**Mitochondrial 37S ribosomal protein RSM23 (orf19.10984) in Candida albicans**

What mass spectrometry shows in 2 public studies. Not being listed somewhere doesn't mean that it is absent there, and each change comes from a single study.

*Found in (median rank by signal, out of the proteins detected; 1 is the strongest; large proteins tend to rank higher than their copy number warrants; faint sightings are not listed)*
cultured cells — rank 660 of 3300 (1 study)
bone marrow-derived macrophages (Mus musculus with Candida albicans) — rank 3000 of 9300 (1 study)

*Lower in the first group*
Candida albicans SC5314 cells; Lee medium vs YNB minimal medium: 2.1× (n=4)